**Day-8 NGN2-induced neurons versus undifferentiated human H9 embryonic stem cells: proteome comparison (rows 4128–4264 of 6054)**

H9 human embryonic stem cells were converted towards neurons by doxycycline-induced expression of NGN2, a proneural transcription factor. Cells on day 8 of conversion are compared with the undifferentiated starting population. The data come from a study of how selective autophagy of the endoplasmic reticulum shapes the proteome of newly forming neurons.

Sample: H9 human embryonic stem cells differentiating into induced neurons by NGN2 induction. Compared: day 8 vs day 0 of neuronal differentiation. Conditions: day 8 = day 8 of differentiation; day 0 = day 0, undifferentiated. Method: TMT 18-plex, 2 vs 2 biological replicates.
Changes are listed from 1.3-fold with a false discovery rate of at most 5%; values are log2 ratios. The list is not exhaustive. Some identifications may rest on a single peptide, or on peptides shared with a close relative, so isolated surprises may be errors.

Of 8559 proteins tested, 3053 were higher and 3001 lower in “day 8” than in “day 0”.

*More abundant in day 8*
  PANX1 (Pannexin-1) [Q96RD7] [+0.8, 2/2 agree, q=2e-06]
  UGGT1 (UDP-glucose:glycoprotein glucosyltransferase 1) [Q9NYU2] [+0.8, 2/2 agree, q=3e-06]
  NFKBIA (NF-kappa-B inhibitor alpha) [P25963] [+0.8, 2/2 agree, q=0.0009]
  MRTFA (Isoform of Q969V6, Myocardin-related transcription factor A) [A0A499FIJ6] [+0.8, 2/2 agree, q=2e-06]
  RO60 (RNA-binding protein RO60) [P10155] [+0.8, 2/2 agree, q=2e-06]
  SLC35A1 (CMP-sialic acid transporter) [P78382] [+0.8, 2/2 agree, q=0.005]
  FXN (Frataxin, mitochondrial) [Q16595] [+0.8, 2/2 agree, q=1e-05]
  TEAD1 (Transcriptional enhancer factor TEF-1) [P28347] [+0.8, 2/2 agree, q=0.0001]
  PSMF1 (Proteasome inhibitor PI31 subunit) [Q92530] [+0.8, 2/2 agree, q=2e-06]
  TUSC3 (Dolichyl-diphosphooligosaccharide--protein glycosyltransferase subunit TUSC3) [Q13454] [+0.8, 2/2 agree, q=4e-06]
  TCEA2 (Transcription elongation factor A protein 2) [Q15560] [+0.8, 2/2 agree, q=0.007]
  IFFO1 (Non-homologous end joining factor IFFO1) [Q0D2I5] [+0.8, 2/2 agree, q=0.002]
  NDUFV3 (NADH dehydrogenase [ubiquinone] flavoprotein 3, mitochondrial) [P56181] [+0.8, 2/2 agree, q=0.0002]
  CMBL (Carboxymethylenebutenolidase homolog) [Q96DG6] [+0.8, 2/2 agree, q=2e-06]
  ADD2 (Beta-adducin) [P35612] [+0.8, 2/2 agree, q=3e-06]
  TLE4 (Transducin-like enhancer protein 4) [Q04727] [+0.7, 2/2 agree, q=0.0002]
  RNF113A (E3 ubiquitin-protein ligase RNF113A) [O15541] [+0.7, 2/2 agree, q=0.0002]
  CAMK1 (Calcium/calmodulin-dependent protein kinase type 1) [Q14012] [+0.7, 2/2 agree, q=2e-06]
  PCDHB2 (Protocadherin beta-2) [Q9Y5E7] [+0.7, 2/2 agree, q=0.0004]
  DYNC1LI2 (Cytoplasmic dynein 1 light intermediate chain 2) [O43237] [+0.7, 2/2 agree, q=3e-05]
  INHBE (Inhibin beta E chain) [P58166] [+0.7, 2/2 agree, q=3e-05]
  RADX (RPA-related protein RADX) [Q6NSI4] [+0.7, 2/2 agree, q=0.0005]
  UQCC6 (Ubiquinol-cytochrome c reductase complex assembly factor 6) [Q69YU5] [+0.7, 2/2 agree, q=2e-05]
  EPHX2 (Bifunctional epoxide hydrolase 2) [P34913] [+0.7, 2/2 agree, q=2e-06]
  TNFRSF10B (Tumor necrosis factor receptor superfamily member 10B) [O14763] [+0.7, 2/2 agree, q=2e-05]
  POGLUT3 (Protein O-glucosyltransferase 3) [Q7Z4H8] [+0.7, 2/2 agree, q=3e-06]
  NDN (Necdin) [Q99608] [+0.7, 2/2 agree, q=0.0005]
  CCDC82 (Coiled-coil domain-containing protein 82) [Q8N4S0] [+0.7, 2/2 agree, q=0.0001]
  CHD3 (Chromodomain-helicase-DNA-binding protein 3) [Q12873] [+0.7, 2/2 agree, q=2e-06]
  HS1BP3 (HCLS1-binding protein 3) [Q53T59] [+0.7, 2/2 agree, q=2e-06]
  GPR180 (Integral membrane protein GPR180) [Q86V85] [+0.7, 2/2 agree, q=5e-05]
  CPNE3 (Copine-3) [O75131] [+0.7, 2/2 agree, q=3e-05]
  MPP2 (MAGUK p55 subfamily member 2) [Q14168] [+0.7, 2/2 agree, q=2e-06]
  DCAF10 (DDB1- and CUL4-associated factor 10) [Q5QP82] [+0.7, 2/2 agree, q=0.002]
  USP5 (Ubiquitin carboxyl-terminal hydrolase 5) [P45974] [+0.7, 2/2 agree, q=3e-05]
  TMEM245 (Transmembrane protein 245) [Q9H330] [+0.7, 2/2 agree, q=8e-05]
  FRMD4A (FERM domain-containing protein 4A) [Q9P2Q2] [+0.7, 2/2 agree, q=2e-05]
  REXO5 (RNA exonuclease 5) [Q96IC2] [+0.7, 2/2 agree, q=1e-05]
  KLHL22 (Kelch-like protein 22) [Q53GT1] [+0.7, 2/2 agree, q=3e-05]
  SATB1 (DNA-binding protein SATB1) [Q01826] [+0.7, 2/2 agree, q=1e-05]
  VPS18 (Vacuolar protein sorting-associated protein 18 homolog) [Q9P253] [+0.7, 2/2 agree, q=1e-05]
  BAIAP2 (Isoform of Q9UQB8, Brain-specific angiogenesis inhibitor 1-associated protein 2) [I3L4C2] [+0.7, 2/2 agree, q=2e-05]
  BTN2A2 (Butyrophilin subfamily 2 member A2) [Q8WVV5] [+0.7, 2/2 agree, q=0.0004]
  IFT25 (Intraflagellar transport protein 25 homolog) [Q9Y547] [+0.7, 2/2 agree, q=1e-05]
  DTD2 (D-aminoacyl-tRNA deacylase 2) [Q96FN9] [+0.7, 2/2 agree, q=5e-06]
  MYO9A (Unconventional myosin-IXa) [B2RTY4] [+0.7, 2/2 agree, q=3e-06]
  VAC14 (Protein VAC14 homolog) [Q08AM6] [+0.7, 2/2 agree, q=8e-06]
  CYFIP2 (Cytoplasmic FMR1-interacting protein 2) [Q96F07] [+0.7, 2/2 agree, q=2e-06]
  ZBED6 (Zinc finger BED domain-containing protein 6) [P86452] [+0.7, 2/2 agree, q=4e-05]
  SLC49A4 (Solute carrier family 49 member 4) [Q96SL1] [+0.7, 2/2 agree, q=0.0001]
  BLOC1S2 (Biogenesis of lysosome-related organelles complex 1 subunit 2) [Q6QNY1] [+0.7, 2/2 agree, q=0.0002]
  RBM3 (RNA-binding protein 3) [P98179] [+0.7, 2/2 agree, q=0.0001]
  TMEM263 (Transmembrane protein 263) [Q8WUH6] [+0.7, 2/2 agree, q=1e-05]
  MAP7D1 (MAP7 domain-containing protein 1) [Q3KQU3] [+0.7, 2/2 agree, q=4e-06]
  CTTNBP2NL (CTTNBP2 N-terminal-like protein) [Q9P2B4] [+0.7, 2/2 agree, q=2e-06]
  LIPE (Hormone-sensitive lipase) [Q05469] [+0.7, 2/2 agree, q=1e-05]
  RETSAT (All-trans-retinol 13,14-reductase) [Q6NUM9] [+0.7, 2/2 agree, q=3e-06]
  FBXO10 (F-box only protein 10) [Q9UK96] [+0.7, 2/2 agree, q=2e-05]
  SDC2 (Syndecan-2) [P34741] [+0.7, 2/2 agree, q=0.02]
  CHMP2A (Charged multivesicular body protein 2a) [O43633] [+0.7, 2/2 agree, q=0.0001]
  PBXIP1 (Pre-B-cell leukemia transcription factor-interacting protein 1) [Q96AQ6] [+0.7, 2/2 agree, q=3e-06]
  ZNF574 (Zinc finger protein 574) [Q6ZN55] [+0.7, 2/2 agree, q=7e-06]
  GSTT2 (Glutathione S-transferase theta-2) [P0CG29] [+0.7, 2/2 agree, q=0.0001]
  MTMR6 (Phosphatidylinositol-3,5-bisphosphate 3-phosphatase MTMR6) [Q9Y217] [+0.7, 2/2 agree, q=1e-05]
  BICC1 (Protein bicaudal C homolog 1) [Q9H694] [+0.7, 2/2 agree, q=0.003]
  ATP8A2 (Phospholipid-transporting ATPase IB) [Q9NTI2] [+0.7, 2/2 agree, q=3e-05]
  CAMLG (Guided entry of tail-anchored proteins factor CAMLG) [P49069] [+0.7, 2/2 agree, q=0.001]
  RAB39A (Ras-related protein Rab-39A) [Q14964] [+0.7, 2/2 agree, q=7e-06]
  TAF5L (TAF5-like RNA polymerase II p300/CBP-associated factor-associated factor 65 kDa subunit 5L) [O75529] [+0.7, 2/2 agree, q=4e-05]

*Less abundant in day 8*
  SGCE (Epsilon-sarcoglycan) [O43556] [-0.7, 2/2 agree, q=4e-05]
  SLC25A38 (Mitochondrial glycine transporter) [Q96DW6] [-0.7, 2/2 agree, q=0.0006]
  CLIC6 (Chloride intracellular channel protein 6) [Q96NY7] [-0.7, 2/2 agree, q=0.0006]
  SECISBP2 (Selenocysteine insertion sequence-binding protein 2) [Q96T21] [-0.7, 2/2 agree, q=3e-06]
  NUDT5 (ADP-sugar pyrophosphatase) [Q9UKK9] [-0.7, 2/2 agree, q=2e-05]
  PRPF6 (Pre-mRNA-processing factor 6) [O94906] [-0.7, 2/2 agree, q=3e-06]
  ASNSD1 (Asparagine synthetase domain-containing protein 1) [Q9NWL6] [-0.7, 2/2 agree, q=9e-06]
  ARL2 (ADP-ribosylation factor-like protein 2) [P36404] [-0.7, 2/2 agree, q=1e-05]
  MRI1 (Methylthioribose-1-phosphate isomerase) [Q9BV20] [-0.7, 2/2 agree, q=3e-06]
  KEAP1 (Kelch-like ECH-associated protein 1) [Q14145] [-0.7, 2/2 agree, q=1e-05]
  PPP3CA (Protein phosphatase 3 catalytic subunit alpha) [Q08209] [-0.7, 2/2 agree, q=0.0001]
  TLK1 (Serine/threonine-protein kinase tousled-like 1) [Q9UKI8] [-0.7, 2/2 agree, q=1e-05]
  MMP15 (Matrix metalloproteinase-15) [P51511] [-0.7, 2/2 agree, q=4e-06]
  DCBLD2 (Discoidin, CUB and LCCL domain-containing protein 2) [Q96PD2] [-0.7, 2/2 agree, q=5e-05]
  CSNK1G3 (Casein kinase I isoform gamma-3) [Q9Y6M4] [-0.7, 2/2 agree, q=6e-06]
  L3MBTL2 (Lethal(3)malignant brain tumor-like protein 2) [Q969R5] [-0.7, 2/2 agree, q=0.0002]
  EEF1AKMT4-ECE2 (EEF1AKMT4-ECE2 readthrough transcript protein) [P0DPD8] [-0.7, 2/2 agree, q=0.001]
  LAS1L (Ribosomal biogenesis protein LAS1L) [Q9Y4W2] [-0.7, 2/2 agree, q=3e-06]
  HASPIN (Serine/threonine-protein kinase haspin) [Q8TF76] [-0.7, 2/2 agree, q=0.0003]
  QARS1 (Glutamine--tRNA ligase) [P47897] [-0.7, 2/2 agree, q=4e-06]
  AP3M1 (AP-3 complex subunit mu-1) [Q9Y2T2] [-0.7, 2/2 agree, q=0.0002]
  FGFR1 (Fibroblast growth factor receptor 1) [P11362] [-0.7, 2/2 agree, q=2e-05]
  PRPF4 (U4/U6 small nuclear ribonucleoprotein Prp4) [O43172] [-0.7, 2/2 agree, q=3e-06]
  LMNA (Prelamin-A/C) [P02545] [-0.7, 2/2 agree, q=3e-06]
  ADSS1 (Adenylosuccinate synthetase isozyme 1) [Q8N142] [-0.7, 2/2 agree, q=3e-06]
  HAUS4 (HAUS augmin-like complex subunit 4) [Q9H6D7] [-0.7, 2/2 agree, q=3e-06]
  ITGB3BP (Centromere protein R) [Q13352] [-0.7, 2/2 agree, q=0.0002]
  NUDT22 (Uridine diphosphate glucose pyrophosphatase NUDT22) [Q9BRQ3] [-0.7, 2/2 agree, q=0.0004]
  ARHGEF1 (Rho guanine nucleotide exchange factor 1) [Q92888] [-0.7, 2/2 agree, q=3e-06]
  ORC5 (Origin recognition complex subunit 5) [O43913] [-0.7, 2/2 agree, q=5e-06]
  PTPN12 (Tyrosine-protein phosphatase non-receptor type 12) [Q05209] [-0.7, 2/2 agree, q=4e-06]
  MRPS27 (Small ribosomal subunit protein mS27) [Q92552] [-0.7, 2/2 agree, q=3e-06]
  EMC9 (ER membrane protein complex subunit 9) [Q9Y3B6] [-0.7, 2/2 agree, q=0.0002]
  PIH1D1 (PIH1 domain-containing protein 1) [Q9NWS0] [-0.7, 2/2 agree, q=3e-06]
  CNDP2 (Cytosolic non-specific dipeptidase) [Q96KP4] [-0.7, 2/2 agree, q=3e-06]
  ATG101 (Autophagy-related protein 101) [Q9BSB4] [-0.7, 2/2 agree, q=9e-05]
  ZNF512B (Zinc finger protein 512B) [Q96KM6] [-0.7, 2/2 agree, q=5e-05]
  MYO19 (Unconventional myosin-XIX) [Q96H55] [-0.7, 2/2 agree, q=9e-05]
  UBE2A (Ubiquitin-conjugating enzyme E2 A) [P49459] [-0.7, 2/2 agree, q=4e-05]
  RBM6 (RNA-binding protein 6) [P78332] [-0.7, 2/2 agree, q=7e-06]
  ATP1A1 (Sodium/potassium-transporting ATPase subunit alpha-1) [P05023] [-0.7, 2/2 agree, q=3e-05]
  DMXL1 (DmX-like protein 1) [Q9Y485] [-0.7, 2/2 agree, q=3e-06]
  TMEM177 (Transmembrane protein 177) [Q53S58] [-0.7, 2/2 agree, q=5e-05]
  EXOSC3 (Exosome complex component RRP40) [Q9NQT5] [-0.7, 2/2 agree, q=3e-06]
  FOXRED1 (FAD-dependent oxidoreductase domain-containing protein 1) [Q96CU9] [-0.7, 2/2 agree, q=3e-06]
  FAM168B (Myelin-associated neurite-outgrowth inhibitor) [A1KXE4] [-0.7, 2/2 agree, q=0.001]
  TTC4 (Tetratricopeptide repeat protein 4) [O95801] [-0.7, 2/2 agree, q=0.0002]
  ABHD4 ((Lyso)-N-acylphosphatidylethanolamine lipase) [Q8TB40] [-0.7, 2/2 agree, q=0.0002]
  BCL9L (B-cell CLL/lymphoma 9-like protein) [Q86UU0] [-0.7, 2/2 agree, q=1e-05]
  DEPDC7 (DEP domain-containing protein 7) [Q96QD5] [-0.7, 2/2 agree, q=4e-05]
  GCN1 (Stalled ribosome sensor GCN1) [Q92616] [-0.7, 2/2 agree, q=3e-06]
  SNX5 (Sorting nexin-5) [Q9Y5X3] [-0.7, 2/2 agree, q=4e-06]
  ENTR1 (Endosome-associated-trafficking regulator 1) [Q96C92] [-0.7, 2/2 agree, q=3e-05]
  TOMM6 (Mitochondrial import receptor subunit TOM6 homolog) [Q96B49] [-0.7, 2/2 agree, q=0.0001]
  METTL5 (rRNA N(6)-adenosine-methyltransferase METTL5) [Q9NRN9] [-0.7, 2/2 agree, q=1e-05]
  PRDM5 (PR domain zinc finger protein 5) [Q9NQX1] [-0.7, 2/2 agree, q=0.03]
  QRSL1 (Glutamyl-tRNA(Gln) amidotransferase subunit A, mitochondrial) [Q9H0R6] [-0.7, 2/2 agree, q=4e-05]
  RCC1 (Regulator of chromosome condensation) [P18754] [-0.7, 2/2 agree, q=3e-06]
  TRAP1 (Heat shock protein 75 kDa, mitochondrial) [Q12931] [-0.7, 2/2 agree, q=9e-06]
  TMEM214 (Transmembrane protein 214) [Q6NUQ4] [-0.7, 2/2 agree, q=6e-06]
  MRTO4 (mRNA turnover protein 4 homolog) [Q9UKD2] [-0.7, 2/2 agree, q=3e-06]
  GMPPA (Mannose-1-phosphate guanylyltransferase regulatory subunit alpha) [Q96IJ6] [-0.7, 2/2 agree, q=0.0001]
  PICK1 (PRKCA-binding protein) [Q9NRD5] [-0.7, 2/2 agree, q=4e-05]
  EIF2B5 (Translation initiation factor eIF2B subunit epsilon) [Q13144] [-0.7, 2/2 agree, q=3e-06]
  STRAP (Serine-threonine kinase receptor-associated protein) [Q9Y3F4] [-0.7, 2/2 agree, q=3e-06]
  TAF8 (Transcription initiation factor TFIID subunit 8) [Q7Z7C8] [-0.7, 2/2 agree, q=0.0001]
  ELP5 (Elongator complex protein 5) [Q8TE02] [-0.7, 2/2 agree, q=4e-06]
  TMCO6 (Transmembrane and coiled-coil domain-containing protein 6) [Q96DC7] [-0.7, 2/2 agree, q=0.002]